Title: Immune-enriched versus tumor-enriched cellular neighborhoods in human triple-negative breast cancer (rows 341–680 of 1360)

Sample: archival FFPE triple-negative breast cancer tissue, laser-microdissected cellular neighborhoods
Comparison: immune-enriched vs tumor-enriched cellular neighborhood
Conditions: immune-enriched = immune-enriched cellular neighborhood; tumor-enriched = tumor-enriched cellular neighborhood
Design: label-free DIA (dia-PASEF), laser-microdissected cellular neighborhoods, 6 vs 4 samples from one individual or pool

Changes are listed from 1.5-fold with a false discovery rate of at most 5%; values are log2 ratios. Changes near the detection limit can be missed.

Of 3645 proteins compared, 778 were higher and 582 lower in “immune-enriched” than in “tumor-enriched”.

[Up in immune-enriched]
APOA1 [P02647]: +2.3, q=0.04; A1BG [P04217]: +2.3, q=0.04; ECM1 [Q16610]: +2.3, q=0.004; IGHG2 [P01859]: +2.3, q=0.007; BIN2 [Q9UBW5]: +2.2, q=0.004; IGHG1 [P01857]: +2.2, q=0.009; CORO1C [Q9ULV4]: +2.2, q=2e-05; RP2 [O75695]: +2.2, q=4e-05; TGFB1 [P01137]: +2.2, q=0.002; PLD3 [Q8IV08]: +2.2, q=2e-05; SNCA [P37840]: +2.2, q=0.03; MPP1 [Q00013]: +2.2, q=0.004; ITGA5 [P08648]: +2.2, q=0.0001; TMSB4X [P62328]: +2.2, q=0.0002; LPCAT2 [Q7L5N7]: +2.2, q=0.0007; IGKC [P01834]: +2.1, q=0.03; GSR [P00390]: +2.1, q=4e-05.
AFM [P43652]: +2.1, q=0.03; GLRX [P35754]: +2.1, q=0.0002; MYO5A [Q9Y4I1]: +2.1, q=9e-05; ACSL1 [P33121]: +2.1, q=1e-05; S100A14 [Q9HCY8]: +2.1, q=0.004; PI4K2A [Q9BTU6]: +2.1, q=4e-05; POF1B [Q8WVV4]: +2.1, q=0.01; TBC1D2B [Q9UPU7]: +2.1, q=9e-05; PON1 [P27169]: +2.1, q=0.02; PLEKHA2 [Q9HB19]: +2.1, q=0.0002; BASP1 [P80723]: +2.1, q=0.0001; CST6 [Q15828]: +2.1, q=0.01; ANO6 [Q4KMQ2]: +2.1, q=0.0005; LACTB [P83111]: +2.1, q=1e-05; GC [P02774]: +2.1, q=0.03; FN1 [P02751]: +2.1, q=0.02; IVL [P07476]: +2.1, q=0.002.
TYMP [P19971]: +2.1, q=3e-06; NUCB1 [Q02818]: +2.1, q=1e-05; TF [P02787]: +2.1, q=0.03; CD36 [P16671]: +2.0, q=0.01; SERPINA4 [P29622]: +2.0, q=0.01; STOM [P27105]: +2.0, q=0.0001; FUCA1 [P04066]: +2.0, q=0.003; EFHD2 [Q96C19]: +2.0, q=7e-07; APOD [P05090]: +2.0, q=0.006; UTRN [P46939]: +2.0, q=0.03; PCOLCE [Q15113]: +2.0, q=0.0006; PPP1R18 [Q6NYC8]: +2.0, q=6e-06; CTSC [P53634]: +2.0, q=0.0003; IGKV3-20 [P01619]: +2.0, q=0.04; SOAT1 [P35610]: +2.0, q=0.0007; HEXA [P06865]: +2.0, q=0.0006; RPS6KA3 [P51812]: +2.0, q=7e-06.
ALB [P02768]: +2.0, q=0.01; ORM1 [P02763]: +2.0, q=0.01; SOD2 [P04179]: +2.0, q=0.0006; NECAP2 [Q9NVZ3]: +2.0, q=3e-06; RAB8B [Q92930]: +2.0, q=8e-06; APOA4 [P06727]: +2.0, q=0.03; PIK3AP1 [Q6ZUJ8]: +2.0, q=0.002; AKR1B1 [P15121]: +2.0, q=0.0003; APOH [P02749]: +2.0, q=0.01; GLUL [P15104]: +2.0, q=0.007; S100A16 [Q96FQ6]: +2.0, q=0.03; RAC2 [P15153]: +2.0, q=2e-05; SERPINA3 [P01011]: +2.0, q=0.02; PRKCD [Q05655]: +2.0, q=4e-05; LRG1 [P02750]: +2.0, q=0.03; MX2 [P20592]: +1.9, q=0.0005; TCIRG1 [Q13488]: +1.9, q=0.0001.
BMP1 [P13497]: +1.9, q=0.01; CAPG [P40121]: +1.9, q=2e-05; LRP1 [Q07954]: +1.9, q=0.0009; HPX [P02790]: +1.9, q=0.03; SNX5 [Q9Y5X3]: +1.9, q=3e-05; DPYD [Q12882]: +1.9, q=1e-05; DPP7 [Q9UHL4]: +1.9, q=0.01; LGALS7 [P47929]: +1.9, q=0.008; ATP6V1G1 [O75348]: +1.9, q=9e-05; C4A [P0C0L4]: +1.9, q=0.03; MRC2 [Q9UBG0]: +1.9, q=0.04; TPP1 [O14773]: +1.9, q=0.002; SH3BP1 [Q9Y3L3]: +1.9, q=0.0001; ME1 [P48163]: +1.9, q=0.01; AP1S2 [P56377]: +1.9, q=0.0004; SERPINC1 [P01008]: +1.9, q=0.02; ANPEP [P15144]: +1.9, q=0.008.
SNX18 [Q96RF0]: +1.9, q=2e-05; ARHGEF10L [Q9HCE6]: +1.9, q=0.001; ABR [Q12979]: +1.9, q=4e-05; IGKV2-28/IGKV2-40/IGKV2D-40/… [A0A075B6P5]: +1.9, q=0.03; ERO1A [Q96HE7]: +1.9, q=0.008; ACP2 [P11117]: +1.9, q=0.0001; GSN [P06396]: +1.9, q=1e-05; DOCK4 [Q8N1I0]: +1.9, q=9e-05; PPT1 [P50897]: +1.8, q=0.001; TMT1A [Q9H8H3]: +1.8, q=0.001; C5 [P01031]: +1.8, q=0.005; GSDMA [Q96QA5]: +1.8, q=0.02; TNFAIP2 [Q03169]: +1.8, q=0.0006; VPS13C [Q709C8]: +1.8, q=3e-05; GM2A [P17900]: +1.8, q=0.02; HEXB [P07686]: +1.8, q=0.004; FSCN1 [Q16658]: +1.8, q=0.0003.
C3 [P01024]: +1.8, q=0.03; CTSA [P10619]: +1.8, q=0.0004; PLCG2 [P16885]: +1.8, q=3e-06; ARAP1 [Q96P48]: +1.8, q=4e-05; SH3BGRL3 [Q9H299]: +1.8, q=0.0003; PNP [P00491]: +1.8, q=0.001; STK10 [O94804]: +1.8, q=0.0003; DENND4B [O75064]: +1.8, q=0.002; LXN [Q9BS40]: +1.8, q=0.0003; ADPGK [Q9BRR6]: +1.8, q=2e-05; ATP6V1C1 [P21283]: +1.8, q=5e-05; ME2 [P23368]: +1.8, q=4e-06; CAT [P04040]: +1.8, q=0.002; SIAE [Q9HAT2]: +1.8, q=0.01; PSAP [P07602]: +1.8, q=0.0003; ATP6V1B2 [P21281]: +1.8, q=5e-05; SNX2 [O60749]: +1.8, q=3e-06.
C1QC [P02747]: +1.7, q=0.004; NES [P48681]: +1.7, q=0.03; PLBD2 [Q8NHP8]: +1.7, q=0.0004; YOD1 [Q5VVQ6]: +1.7, q=0.0006; MAN2A1 [Q16706]: +1.7, q=0.006; IGKV3-7 [A0A075B6H7]: +1.7, q=0.04; ATP6V1A [P38606]: +1.7, q=0.0001; ATP6V1D [Q9Y5K8]: +1.7, q=9e-05; SERPINB2 [P05120]: +1.7, q=0.04; APOE [P02649]: +1.7, q=0.01; VASN [Q6EMK4]: +1.7, q=0.007; GBP6 [Q6ZN66]: +1.7, q=0.03; ATP6V1E1 [P36543]: +1.7, q=7e-05; SLC2A1 [P11166]: +1.7, q=0.03; SERPINB7 [O75635]: +1.7, q=0.01; ZYX [Q15942]: +1.7, q=0.0002; SAMHD1 [Q9Y3Z3]: +1.7, q=0.0001.
SDR9C7 [Q8NEX9]: +1.7, q=0.01; FMNL2 [Q96PY5]: +1.7, q=0.0001; ARL6IP5 [O75915]: +1.7, q=3e-05; A2ML1 [A8K2U0]: +1.7, q=0.04; TANGO2 [Q6ICL3]: +1.7, q=0.01; SNTB1 [Q13884]: +1.7, q=0.0004; EMILIN2 [Q9BXX0]: +1.7, q=0.01; OSTF1 [Q92882]: +1.7, q=6e-06; CISD2 [Q8N5K1]: +1.7, q=0.0005; RPIA [P49247]: +1.7, q=0.001; STAT5A [P42229]: +1.7, q=0.0005; SERPINE2 [P07093]: +1.7, q=0.001; MYO1E [Q12965]: +1.7, q=8e-05; RAP1A [P62834]: +1.7, q=6e-06; VWF [P04275]: +1.7, q=0.02; GINS3 [Q9BRX5]: +1.7, q=0.05; ARRB1 [P49407]: +1.7, q=0.0005.
CAP1 [Q01518]: +1.6, q=3e-05; ZNF622 [Q969S3]: +1.6, q=0.03; FABP5 [Q01469]: +1.6, q=0.01; CPA4 [Q9UI42]: +1.6, q=0.05; NADK [O95544]: +1.6, q=0.0003; UPP1 [Q16831]: +1.6, q=0.01; HAL [P42357]: +1.6, q=0.04; DHRS7 [Q9Y394]: +1.6, q=3e-06; LRRC8A [Q8IWT6]: +1.6, q=0.002; GNA13 [Q14344]: +1.6, q=0.0001; TBC1D1 [Q86TI0]: +1.6, q=0.0005; ETHE1 [O95571]: +1.6, q=2e-05; ERAP2 [Q6P179]: +1.6, q=0.0007; MAP1S [Q66K74]: +1.6, q=9e-05; ANXA11 [P50995]: +1.6, q=6e-05; GZMA [P12544]: +1.6, q=0.02; IL36G [Q9NZH8]: +1.6, q=0.01.

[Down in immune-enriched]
SPTAN1 [Q13813]: -1.1, q=0.0004; GATD3 [P0DPI2]: -1.1, q=0.003; GFM1 [Q96RP9]: -1.1, q=5e-05; PTGFRN [Q9P2B2]: -1.1, q=0.001; ST14 [Q9Y5Y6]: -1.1, q=0.006; PMPCB [O75439]: -1.1, q=0.003; LPP [Q93052]: -1.1, q=0.003; MTA1 [Q13330]: -1.1, q=0.04; RCC1 [P18754]: -1.1, q=0.007; POR [P16435]: -1.1, q=7e-05; TPRKB [Q9Y3C4]: -1.1, q=0.003; NPM1 [P06748]: -1.1, q=0.004; SHMT2 [P34897]: -1.1, q=0.0002; TSTD1 [Q8NFU3]: -1.1, q=0.002; NUDCD3 [Q8IVD9]: -1.1, q=0.02; NHSL3 [Q9P206]: -1.1, q=0.02; RPF2 [Q9H7B2]: -1.1, q=0.01; NASP [P49321]: -1.1, q=0.002; WRNIP1 [Q96S55]: -1.1, q=0.005; POLDIP2 [Q9Y2S7]: -1.1, q=0.005; IFITM1/IFITM3/IFITM2 [P13164]: -1.1, q=0.01; FXR1 [P51114]: -1.1, q=0.001; PYCR2 [Q96C36]: -1.1, q=0.002; RPRD1A [Q96P16]: -1.1, q=0.02; HSPD1 [P10809]: -1.1, q=0.0009.
CYBRD1 [Q53TN4]: -1.1, q=0.03; ATP1A1 [P05023]: -1.1, q=0.001; DARS2 [Q6PI48]: -1.1, q=0.005; GTF2F1 [P35269]: -1.1, q=0.001; VMA12 [Q8N511]: -1.1, q=0.02; ACOT1 [Q86TX2]: -1.1, q=0.002; C8orf82 [Q6P1X6]: -1.1, q=0.01; NOMO1 [Q15155]: -1.1, q=0.0006; PLOD1 [Q02809]: -1.1, q=0.002; PUF60 [Q9UHX1]: -1.1, q=0.001; HMGB3 [O15347]: -1.0, q=0.006; SRM [P19623]: -1.0, q=0.0005; SLC25A10 [Q9UBX3]: -1.0, q=0.001; NRP1 [O14786]: -1.0, q=0.03; RBM3 [P98179]: -1.0, q=0.02; SLC44A2 [Q8IWA5]: -1.0, q=0.005; PLOD2 [O00469]: -1.0, q=0.01; PDE4D [Q08499]: -1.0, q=0.01; CSE1L [P55060]: -1.0, q=0.0001; CYB5A [P00167]: -1.0, q=0.04; NOP2 [P46087]: -1.0, q=0.001; P4HA2 [O15460]: -1.0, q=0.01; RCN1 [Q15293]: -1.0, q=0.02; TIMM13 [Q9Y5L4]: -1.0, q=0.01; PRKRA [O75569]: -1.0, q=0.04.
ARPC1A [Q92747]: -1.0, q=0.02; GTPBP4 [Q9BZE4]: -1.0, q=0.01; MRTO4 [Q9UKD2]: -1.0, q=0.002; LUC7L2 [Q9Y383]: -1.0, q=0.002; NIPSNAP1 [Q9BPW8]: -1.0, q=0.0008; BCKDHA [P12694]: -1.0, q=0.002; LARS1 [Q9P2J5]: -1.0, q=0.001; TXLNG [Q9NUQ3]: -1.0, q=0.008; ANK3 [Q12955]: -1.0, q=0.008; DLG5 [Q8TDM6]: -1.0, q=0.01; NCL [P19338]: -1.0, q=0.004; UBE2Q1 [Q7Z7E8]: -1.0, q=0.01; QTRT1 [Q9BXR0]: -1.0, q=0.001; HSPA9 [P38646]: -1.0, q=0.002; MRPS23 [Q9Y3D9]: -1.0, q=0.009; GRPEL1 [Q9HAV7]: -1.0, q=0.01; RFC2 [P35250]: -1.0, q=0.02; DNAJB4 [Q9UDY4]: -1.0, q=0.007; TBL1XR1 [Q9BZK7]: -1.0, q=0.003; SH3PXD2B [A1X283]: -1.0, q=0.002; SLIRP [Q9GZT3]: -1.0, q=0.006; DKC1 [O60832]: -1.0, q=0.003; PAK4 [O96013]: -1.0, q=0.007; ECHS1 [P30084]: -1.0, q=0.001; RIGI [O95786]: -1.0, q=0.004.
AARS1 [P49588]: -1.0, q=0.0006; RRP9 [O43818]: -1.0, q=0.007; TRIM28 [Q13263]: -1.0, q=0.007; PTMA [P06454]: -1.0, q=0.0004; MYO6 [Q9UM54]: -1.0, q=0.006; HSP90AB1 [P08238]: -1.0, q=0.003; CA9 [Q16790]: -1.0, q=0.02; CTTN [Q14247]: -1.0, q=0.001; STAU1 [O95793]: -1.0, q=0.002; FKBP9 [O95302]: -1.0, q=0.02; MSH2 [P43246]: -1.0, q=0.008; ATG4B [Q9Y4P1]: -1.0, q=0.005; MRPL37 [Q9BZE1]: -1.0, q=0.01; MTX1 [Q13505]: -1.0, q=0.03; UNC45A [Q9H3U1]: -1.0, q=0.001; SNTB2 [Q13425]: -1.0, q=0.05; HIBADH [P31937]: -1.0, q=0.008; DECR2 [Q9NUI1]: -1.0, q=0.01; GPI [P06744]: -1.0, q=0.0008; PPP1R13L [Q8WUF5]: -1.0, q=0.001; PAFAH1B3 [Q15102]: -1.0, q=0.02; TIA1 [P31483]: -1.0, q=0.002; SMC4 [Q9NTJ3]: -1.0, q=0.03; ASPSCR1 [Q9BZE9]: -0.9, q=0.005; EPS8L2 [Q9H6S3]: -0.9, q=0.03.
PDCD11 [Q14690]: -0.9, q=0.002; PRAF2 [O60831]: -0.9, q=0.002; SUPV3L1 [Q8IYB8]: -0.9, q=0.004; GLG1 [Q92896]: -0.9, q=0.006; MTAP [Q13126]: -0.9, q=0.0003; SSBP1 [Q04837]: -0.9, q=0.0007; THNSL1 [Q8IYQ7]: -0.9, q=0.02; ADAR [P55265]: -0.9, q=0.01; ACAD9 [Q9H845]: -0.9, q=0.02; GEMIN5 [Q8TEQ6]: -0.9, q=0.01; PDCD5 [O14737]: -0.9, q=0.0003; SNU13 [P55769]: -0.9, q=0.0006; PON3 [Q15166]: -0.9, q=0.007; IARS1 [P41252]: -0.9, q=0.002; PUS7 [Q96PZ0]: -0.9, q=0.005; NOP58 [Q9Y2X3]: -0.9, q=0.006; GTF3C1 [Q12789]: -0.9, q=0.02; TOE1 [Q96GM8]: -0.9, q=0.02; EPB41L2 [O43491]: -0.9, q=0.04; DHCR24 [Q15392]: -0.9, q=0.04; DDX31 [Q9H8H2]: -0.9, q=0.01; TPD52L1 [Q16890]: -0.9, q=0.008; GAR1 [Q9NY12]: -0.9, q=0.006; MCTP2 [Q6DN12]: -0.9, q=0.02; DDX27 [Q96GQ7]: -0.9, q=0.007.
PDK1 [Q15118]: -0.9, q=0.007; SCAMP3 [O14828]: -0.9, q=0.0005; DDX56 [Q9NY93]: -0.9, q=0.02; HDAC2 [Q92769]: -0.9, q=0.003; DLAT [P10515]: -0.9, q=0.01; PCCA [P05165]: -0.9, q=0.008; PCYT2 [Q99447]: -0.9, q=0.003; LARP1 [Q6PKG0]: -0.9, q=0.001; VAMP2 [P63027]: -0.9, q=0.03; CAPRIN1 [Q14444]: -0.9, q=0.01; HSPE1 [P61604]: -0.9, q=0.002; ABHD11 [Q8NFV4]: -0.9, q=0.01; CLUH [O75153]: -0.9, q=0.005; UEVLD [Q8IX04]: -0.9, q=0.04; SAMD9 [Q5K651]: -0.9, q=0.009; SLC25A13 [Q9UJS0]: -0.9, q=0.001; ZRANB2 [O95218]: -0.9, q=0.04; PCNA [P12004]: -0.9, q=0.01; HNRNPAB [Q99729]: -0.9, q=0.008; TCOF1 [Q13428]: -0.9, q=0.005; CHCHD3 [Q9NX63]: -0.9, q=0.003; PRMT1 [Q99873]: -0.9, q=0.02; DIABLO [Q9NR28]: -0.9, q=0.03; UGDH [O60701]: -0.9, q=0.02; ACTL6A [O96019]: -0.9, q=0.003.
FKBP4 [Q02790]: -0.9, q=0.001; RFC4 [P35249]: -0.9, q=0.009; MACROH2A2 [Q9P0M6]: -0.9, q=0.04; UBAP2L [Q14157]: -0.9, q=0.003; SYNE2 [Q8WXH0]: -0.8, q=0.02; SF3B2 [Q13435]: -0.8, q=0.02; MAP7 [Q14244]: -0.8, q=0.002; ALDH18A1 [P54886]: -0.8, q=0.0007; AASDHPPT [Q9NRN7]: -0.8, q=0.03; HP1BP3 [Q5SSJ5]: -0.8, q=0.002; DDX54 [Q8TDD1]: -0.8, q=0.03; CTNND1 [O60716]: -0.8, q=0.001; POLR3A [O14802]: -0.8, q=0.01; TARDBP [Q13148]: -0.8, q=0.001; CAD [P27708]: -0.8, q=0.002; KYAT3 [Q6YP21]: -0.8, q=0.01; SCO1 [O75880]: -0.8, q=0.03; BAG2 [O95816]: -0.8, q=0.01; DNAJA1 [P31689]: -0.8, q=0.007; RRP1B [Q14684]: -0.8, q=0.03.